## Pseudomonas putida Acetyltransferase (PP_5344)

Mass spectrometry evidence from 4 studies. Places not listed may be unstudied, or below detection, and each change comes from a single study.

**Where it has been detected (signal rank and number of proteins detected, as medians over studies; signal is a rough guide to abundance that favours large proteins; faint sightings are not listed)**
cultured cells | #1600 of 3200 (2 studies, 1300 to 1900)

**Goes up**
Pseudomonas putida KT2440 engineered strain 2595 | 48 h vs 8 h in deepwell plates | 2.1-fold (n=3)
Pseudomonas putida KT2440 cells | 50 uM PQQ vs DMSO, start-phase culture | 1.6-fold (n=4)

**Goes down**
engineered Pseudomonas putida KT2440 strain 2162 cells | gacA deletion vs parent strain | 3.5-fold (n=4)